C8A, Complement C8 alpha chain in Sus scrofa

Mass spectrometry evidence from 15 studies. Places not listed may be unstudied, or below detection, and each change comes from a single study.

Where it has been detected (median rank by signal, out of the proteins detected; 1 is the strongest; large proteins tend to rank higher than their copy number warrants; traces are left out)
* blood plasma — no. 60 of 1000 (1 study)
* blood serum — no. 110 of 320 (1 study)
* breast — no. 350 of 2200 (1 study)
* cerebrospinal fluid — no. 230 of 740 (1 study)
* artery — no. 450 of 2100 (1 study)
* lung — no. 1400 of 6100 (1 study)
* granulosa cells — no. 1400 of 4300 (1 study)
* right atrium — no. 1600 of 5200 (1 study)
* left atrium — no. 1900 of 5200 (1 study)
* left ventricle — no. 1900 of 5000 (1 study)
* right ventricle — no. 2100 of 5000 (1 study)
* lung upper lobe — no. 1800 of 2900 (1 study)
* pituitary gland — no. 2700 of 6400 (1 study)
* lung — no. 2500 of 4600 (1 study)
* pancreas — no. 3200 of 6900 (1 study)
* lung lower lobe — no. 2200 of 3200 (1 study)
* liver — no. 3800 of 5600 (1 study)

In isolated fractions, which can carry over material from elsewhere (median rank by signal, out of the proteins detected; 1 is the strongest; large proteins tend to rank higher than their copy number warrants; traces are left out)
* blood plasma, depleted of abundant proteins — no. 130 of 1100 (1 study)

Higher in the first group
* 6 months vs 0 months old, large-body Lijiang pigs, in longissimus dorsi muscle of large-body Lijiang pigs: 4.8x (n=3)
* Duchenne muscular dystrophy model (DMD exon 52 deletion) vs wild type, in skeletal muscle (tibialis cranialis) of 3.5-month-old pigs: 1.7x (n=3)

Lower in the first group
* abdominal sepsis with early APRV vs sham laparotomy, in blood plasma of female Yorkshire pigs depleted of abundant proteins, 36 h into the experiment: 2.3x (n=4)